Transmembrane protein 230 (Tmem230), Rattus norvegicus

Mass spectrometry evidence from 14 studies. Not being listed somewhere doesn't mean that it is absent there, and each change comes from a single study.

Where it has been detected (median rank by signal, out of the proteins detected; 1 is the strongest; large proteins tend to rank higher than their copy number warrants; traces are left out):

- cultured neuronal cells [no. 2500 of 6300 (1 study)]
- spinal cord [no. 2200 of 3900 (2 studies, 2000 to 2400)]
- frontal cortex [no. 3400 of 6700 (1 study)]
- submandibular gland [no. 2900 of 4700 (1 study)]
- cardiomyocytes [no. 2700 of 4000 (1 study)]
- heart primordium [no. 4300 of 7200 (1 study)]
- NR8383 cells [no. 4100 of 6000 (1 study)]
- primitive heart tube [no. 4500 of 7100 (1 study)]
- hippocampus [no. 5100 of 8500 (2 studies, 4800 to 5400)]

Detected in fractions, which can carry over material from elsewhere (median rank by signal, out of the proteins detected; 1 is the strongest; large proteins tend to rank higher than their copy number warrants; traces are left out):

- L6 myoblasts, membranes [no. 1600 of 6200 (1 study)]

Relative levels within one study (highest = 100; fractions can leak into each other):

- angiotumoroids 100, tumor cell spheroids 53, microvascular fragment spheroids 36

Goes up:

- angiotumoroid (tumor cells plus microvascular fragments) vs tumor cell spheroid, in angiotumoroids of primary rat breast tumor cells co-cultured with adipose-derived microvascular fragments in low-attachment culture vs spheroids of primary rat breast tumor cells grown in low-attachment culture: 1.8× (n=4)
- angiotumoroid (tumor cells plus microvascular fragments) vs microvascular fragment spheroid, in angiotumoroids of primary rat breast tumor cells co-cultured with adipose-derived microvascular fragments in low-attachment culture vs spheroids of rat adipose-derived microvascular fragments grown in low-attachment culture: 2.6× (n=4)
- Tbx18 transduction vs GFP transduction, in neonatal rat ventricular myocytes in culture: 1.3× (n=5)

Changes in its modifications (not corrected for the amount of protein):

- S23 phosphorylation (Q5BJP5): hyperosmotic stress vs untreated, in differentiated rat L6 myotubes: 3.6× higher (n=3)
- S24 phosphorylation (Q5BJP5): hyperosmotic stress vs untreated, in differentiated rat L6 myotubes: 2.3× higher (n=3)